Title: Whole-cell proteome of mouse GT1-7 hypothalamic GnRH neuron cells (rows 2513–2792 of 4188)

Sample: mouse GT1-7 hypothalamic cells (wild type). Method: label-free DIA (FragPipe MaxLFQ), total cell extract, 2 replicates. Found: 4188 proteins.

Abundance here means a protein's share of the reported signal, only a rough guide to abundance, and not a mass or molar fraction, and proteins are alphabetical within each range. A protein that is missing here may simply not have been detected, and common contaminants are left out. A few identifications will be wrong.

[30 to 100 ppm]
  Aacs, Acetoacetyl-CoA synthetase
  Abi1, Abl interactor 1
  Acad10, Acyl-CoA dehydrogenase family member 10
  Acy1, Aminoacylase-1
  Adarb1, Double-stranded RNA-specific editase 1
  Afap1, Actin filament-associated protein 1
  Afg1l, AFG1-like ATPase
  Ahctf1, Protein ELYS
  Aip, AH receptor-interacting protein
  Ak1, Adenylate kinase isoenzyme 1
  Akap8l, A-kinase anchor protein 8-like
  Anapc1, Anaphase-promoting complex subunit 1
  Anapc2, Anaphase-promoting complex subunit 2
  Ankle2, Ankyrin repeat and LEM domain-containing protein 2
  Ankrd46, Ankyrin repeat domain-containing protein 46
  Anln, Anillin
  Ap3m1, AP-3 complex subunit mu-1
  Arfgef2, Brefeldin A-inhibited guanine nucleotide-exchange protein 2
  Arid1a, AT-rich interactive domain-containing protein 1A
  Armc6, Armadillo repeat-containing protein 6
  Armcx2, Armadillo repeat-containing X-linked protein 2
  Asb4, Ankyrin repeat and SOCS box protein 4
  Asf1a, Histone chaperone ASF1A
  Ash2l, Set1/Ash2 histone methyltransferase complex subunit ASH2
  Bnip1, Vesicle transport protein SEC20
  Bop1, Ribosome biogenesis protein BOP1
  Bri3bp, BRI3-binding protein
  Brk1, Protein BRICK1
  Cand2, Cullin-associated NEDD8-dissociated protein 2
  Ccdc134, Coiled-coil domain-containing protein 134
  Ccnt1, Cyclin-T1
  Ccs, Copper chaperone for superoxide dismutase
  Cd2ap, CD2-associated protein
  Cds2, Phosphatidate cytidylyltransferase 2
  Cebpz, CCAAT/enhancer-binding protein zeta
  Cep170b, Centrosomal protein of 170 kDa protein B
  Cep55, Centrosomal protein of 55 kDa
  Cept1, Choline/ethanolaminephosphotransferase 1
  Cggbp1, CGG triplet repeat-binding protein 1
  Chid1, Chitinase domain-containing protein 1
  Chm, Rab proteins geranylgeranyltransferase component A 1
  Cks1b, Cyclin-dependent kinases regulatory subunit 1
  Clasp1, CLIP-associating protein 1
  Clcc1, Chloride channel CLIC-like protein 1
  Cmas, N-acylneuraminate cytidylyltransferase
  Cnot9, CCR4-NOT transcription complex subunit 9
  Cntfr, Ciliary neurotrophic factor receptor subunit alpha
  Commd2, COMM domain-containing protein 2
  Copg2, Coatomer subunit gamma-2
  Cops7a, COP9 signalosome complex subunit 7a
  Coro2b, Coronin-2B
  Cpt1a, Carnitine O-palmitoyltransferase 1, liver isoform
  Ctc1, CST complex subunit CTC1
  Cyp20a1, Cytochrome P450 20A1
  Cyp39a1, 24-hydroxycholesterol 7-alpha-hydroxylase
  Cyp4f14, Leukotriene-B4 omega-hydroxylase 3
  Dcaf7, DDB1- and CUL4-associated factor 7
  Dhx36, ATP-dependent DNA/RNA helicase DHX36
  Dipk2a, Divergent protein kinase domain 2A
  Dis3, Exosome complex exonuclease RRP44
  Dnajb1, DnaJ homolog subfamily B member 1
  Dnttip2, Deoxynucleotidyltransferase terminal-interacting protein 2
  Dync1li1, Cytoplasmic dynein 1 light intermediate chain 1
  Dync1li2, Cytoplasmic dynein 1 light intermediate chain 2
  Eef1a2, Elongation factor 1-alpha 2
  Elac2, Zinc phosphodiesterase ELAC protein 2
  Eloa, Elongin-A
  Emc10, ER membrane protein complex subunit 10
  Emc4, ER membrane protein complex subunit 4
  Enpp4, Bis(5'-adenosyl)-triphosphatase enpp4
  Epb41l5, Band 4.1-like protein 5
  Ephb4, Ephrin type-B receptor 4
  Ergic2, Endoplasmic reticulum-Golgi intermediate compartment protein 2
  Exoc1, Exocyst complex component 1
  Exosc2, Exosome complex component RRP4
  Exosc3, Exosome complex component RRP40
  Exosc4, Exosome complex component RRP41
  Exosc8, Exosome complex component RRP43
  Faf1, FAS-associated factor 1
  Fam3a, Protein FAM3A
  Flii, Protein flightless-1 homolog
  Flrt3, Leucine-rich repeat transmembrane protein FLRT3
  Foxk1, Forkhead box protein K1
  Frg1, Protein FRG1
  Fuca1, Tissue alpha-L-fucosidase
  Fuom, Fucose mutarotase
  Gabpa, GA-binding protein alpha chain
  Galns, N-acetylgalactosamine-6-sulfatase
  Gas1, Growth arrest-specific protein 1
  Gbf1, Golgi-specific brefeldin A-resistance guanine nucleotide exchange factor 1
  Gcn1, Stalled ribosome sensor GCN1
  Ghitm, Growth hormone-inducible transmembrane protein
  Gk, Glycerol kinase
  Glul, Glutamine synthetase
  Gnaq, Guanine nucleotide-binding protein G(q) subunit alpha
  Grb2, Growth factor receptor-bound protein 2
  Gtf3c4, General transcription factor 3C polypeptide 4
  Hars2, Histidine--tRNA ligase, mitochondrial
  Higd2a, HIG1 domain family member 2A
  Hmgn2, Non-histone chromosomal protein HMG-17
  Hspa4l, Heat shock 70 kDa protein 4L
  Hspg2, Basement membrane-specific heparan sulfate proteoglycan core protein
  Igsf8, Immunoglobulin superfamily member 8
  Il6st, Interleukin-6 receptor subunit beta
  Inf2, Inverted formin-2
  Isg15, Ubiquitin-like protein ISG15
  Isy1, Pre-mRNA-splicing factor ISY1 homolog
  Itfg1, T-cell immunomodulatory protein
  Itga6, Integrin alpha-6
  Jak1, Tyrosine-protein kinase JAK1
  Jcad, Junctional cadherin 5-associated protein
  Kdm3b, Lysine-specific demethylase 3B
  Krr1, KRR1 small subunit processome component homolog
  Lactb, Serine beta-lactamase-like protein LACTB, mitochondrial
  Lims1, LIM and senescent cell antigen-like-containing domain protein 1
  Lypla1, Acyl-protein thioesterase 1
  Macrod1, ADP-ribose glycohydrolase MACROD1
  Mad1l1, Mitotic spindle assembly checkpoint protein MAD1
  Mafg, Transcription factor MafG
  Maip1, m-AAA protease-interacting protein 1, mitochondrial
  Manba, Beta-mannosidase
  Mapk14, Mitogen-activated protein kinase 14
  Mapk3, Mitogen-activated protein kinase 3
  Marchf5, E3 ubiquitin-protein ligase MARCHF5
  Mbd3, Methyl-CpG-binding domain protein 3
  Mcoln1, Mucolipin-1
  Mcts2, Malignant T-cell-amplified sequence 2
  Med15, Mediator of RNA polymerase II transcription subunit 15
  Memo1, Protein MEMO1
  Micu1, Calcium uptake protein 1, mitochondrial
  Minpp1, Multiple inositol polyphosphate phosphatase 1
  Morc3, MORC family CW-type zinc finger protein 3
  Morf4l1, Mortality factor 4-like protein 1
  Mphosph10, U3 small nucleolar ribonucleoprotein protein MPP10
  Mprip, Myosin phosphatase Rho-interacting protein
  Mrpl19, Large ribosomal subunit protein bL19m
  Mrpl41, Large ribosomal subunit protein mL41
  Mrpl48, Large ribosomal subunit protein mL48
  Mrps16, Small ribosomal subunit protein bS16m
  Mrps18b, Small ribosomal subunit protein mS40
  Mrps31, Small ribosomal subunit protein mS31
  Msi1, RNA-binding protein Musashi homolog 1
  Msto1, Protein misato homolog 1
  Mt1, Metallothionein-1
  Mxra7, Matrix-remodeling-associated protein 7
  Myo7a, Unconventional myosin-VIIa
  Naaa, N-acylethanolamine-hydrolyzing acid amidase
  Nagpa, N-acetylglucosamine-1-phosphodiester alpha-N-acetylglucosaminidase
  Ndrg2, Protein NDRG2
  Ndufaf7, Protein arginine methyltransferase NDUFAF7, mitochondrial
  Necap2, Adaptin ear-binding coat-associated protein 2
  Nectin2, Nectin-2
  Nelfe, Negative elongation factor E
  Nsun2, RNA cytosine C(5)-methyltransferase NSUN2
  Nubp1, Cytosolic Fe-S cluster assembly factor NUBP1
  Nudt3, Diphosphoinositol polyphosphate phosphohydrolase 1
  Nudt5, ADP-sugar pyrophosphatase
  Nup188, Nucleoporin NUP188
  Nup214, Nuclear pore complex protein Nup214
  Nup50, Nuclear pore complex protein Nup50
  Odr4, Protein odr-4 homolog
  Ogfr, Opioid growth factor receptor
  Pak1ip1, p21-activated protein kinase-interacting protein 1
  Pak4, Serine/threonine-protein kinase PAK 4
  Pawr, PRKC apoptosis WT1 regulator protein
  Pdp1, [Pyruvate dehydrogenase [acetyl-transferring]]-phosphatase 1, mitochondrial
  Pepd, Xaa-Pro dipeptidase
  Pes1, Pescadillo homolog
  Phf2, Lysine-specific demethylase PHF2
  Phip, PH-interacting protein
  Plcb3, 1-phosphatidylinositol 4,5-bisphosphate phosphodiesterase beta-3
  Plod2, Procollagen-lysine,2-oxoglutarate 5-dioxygenase 2
  Plxna1, Plexin-A1
  Pola1, DNA polymerase alpha catalytic subunit
  Pola2, DNA polymerase alpha subunit B
  Pole3, DNA polymerase epsilon subunit 3
  Polr2l, DNA-directed RNA polymerases I, II, and III subunit RPABC5
  Pomgnt2, Protein O-linked-mannose beta-1,4-N-acetylglucosaminyltransferase 2
  Ppil2, RING-type E3 ubiquitin-protein ligase PPIL2
  Ppp1r8, Nuclear inhibitor of protein phosphatase 1
  Ppp1r9b, Neurabin-2
  Ppp3ca, Protein phosphatase 3 catalytic subunit alpha
  Prkar2a, cAMP-dependent protein kinase type II-alpha regulatory subunit
  Prkci, Protein kinase C iota type
  Prkra, Interferon-inducible double-stranded RNA-dependent protein kinase activator A
  Psmg3, Proteasome assembly chaperone 3
  Ptgr1, Prostaglandin reductase 1
  Ptpra, Receptor-type tyrosine-protein phosphatase alpha
  Pus1, Pseudouridylate synthase 1 homolog
  Pwp2, Periodic tryptophan protein 2 homolog
  Rab11fip5, Rab11 family-interacting protein 5
  Rab23, Ras-related protein Rab-23
  Ranbp10, Ran-binding protein 10
  Rbm19, Probable RNA-binding protein 19
  Rbms1, RNA-binding motif, single-stranded-interacting protein 1
  Rcor1, REST corepressor 1
  Reep4, Receptor expression-enhancing protein 4
  Rif1, Telomere-associated protein RIF1
  Rnf213, E3 ubiquitin-protein ligase RNF213
  Rnf40, E3 ubiquitin-protein ligase BRE1B
  Rpp30, Ribonuclease P protein subunit p30
  Rprd1a, Regulation of nuclear pre-mRNA domain-containing protein 1A
  Rragc, Ras-related GTP-binding protein C
  Rras, Ras-related protein R-Ras
  Rrp15, RRP15-like protein
  Samd4a, Protein Smaug homolog 1
  Scd2, Stearoyl-CoA desaturase 2
  Sec23ip, SEC23-interacting protein
  Sec61a2, Protein transport protein Sec61 subunit alpha isoform 2
  Senp1, Sentrin-specific protease 1
  Septin8, Septin-8
  Serhl, Serine hydrolase-like protein
  Setd7, Histone-lysine N-methyltransferase SETD7
  Sin3a, Paired amphipathic helix protein Sin3a
  Slc12a4, Solute carrier family 12 member 4
  Slc15a4, Solute carrier family 15 member 4
  Slc25a25, Mitochondrial adenyl nucleotide antiporter SLC25A25
  Slc30a9, Proton-coupled zinc antiporter SLC30A9, mitochondrial
  Slc39a10, Zinc transporter ZIP10
  Smarcd3, SWI/SNF-related matrix-associated actin-dependent regulator of chromatin subfamily D member 3
  Smdt1, Essential MCU regulator, mitochondrial
  Snx1, Sorting nexin-1
  Snx5, Sorting nexin-5
  Src, Proto-oncogene tyrosine-protein kinase Src
  Ssu72, RNA polymerase II subunit A C-terminal domain phosphatase SSU72
  Stam2, Signal transducing adapter molecule 2
  Stat1, Signal transducer and activator of transcription 1
  Stk24, Serine/threonine-protein kinase 24
  Stx5, Syntaxin-5
  Stx6, Syntaxin-6
  Suz12, Polycomb protein Suz12
  Tagln3, Transgelin-3
  Taok1, Serine/threonine-protein kinase TAO1
  Tbc1d1, TBC1 domain family member 1
  Tbc1d10a, TBC1 domain family member 10A
  Tbcb, Tubulin-folding cofactor B
  Thoc7, THO complex subunit 7 homolog
  Thumpd1, THUMP domain-containing protein 1
  Tia1, Cytotoxic granule associated RNA binding protein TIA1
  Timm10b, Mitochondrial import inner membrane translocase subunit Tim10 B
  Tm9sf2, Transmembrane 9 superfamily member 2
  Tmed3, Transmembrane emp24 domain-containing protein 3
  Tmem109, Voltage-gated monoatomic cation channel TMEM109
  Tmem167a, Protein kish-A
  Tmem63a, Mechanosensitive cation channel TMEM63A
  Tmsb4x, Thymosin beta-4
  Tsg101, Tumor susceptibility gene 101 protein
  Tspan31, Tetraspanin-31
  Tubg1, Tubulin gamma-1 chain
  Twf2, Twinfilin-2
  Txlna, Alpha-taxilin
  Txndc16, Thioredoxin domain-containing protein 16
  Txnrd1, Thioredoxin reductase 1, cytoplasmic
  U2af1l4, Splicing factor U2AF 26 kDa subunit
  Uba6, Ubiquitin-like modifier-activating enzyme 6
  Ube3a, Ubiquitin-protein ligase E3A
  Ufl1, E3 UFM1-protein ligase 1
  Usp10, Ubiquitin carboxyl-terminal hydrolase 10
  Utp20, Small subunit processome component 20 homolog
  Utp6, U3 small nucleolar RNA-associated protein 6 homolog
  Vwa5a, von Willebrand factor A domain-containing protein 5A
  Wasf2, Actin-binding protein WASF2
  Wdr26, WD repeat-containing protein 26
  Wdr75, WD repeat-containing protein 75
  Wrnip1, ATPase WRNIP1
  Xpo5, Exportin-5
  Xrcc1, DNA repair protein XRCC1
  Yap1, Transcriptional coactivator YAP1
  Yes1, Tyrosine-protein kinase Yes
  Yipf3, Protein YIPF3
  Yipf5, Protein YIPF5
  Ylpm1, YLP motif-containing protein 1
  Ythdf3, YTH domain-containing family protein 3
  Zc3h4, Zinc finger CCCH domain-containing protein 4
  Zc3hc1, Zinc finger C3HC-type protein 1
  Zdhhc20, Palmitoyltransferase ZDHHC20
  Zic2, Zinc finger protein ZIC 2
  Znf740, Zinc finger protein 740
  Znf830, Zinc finger protein 830
  Zwint, Outer kinetochore KNL1 complex subunit ZWINT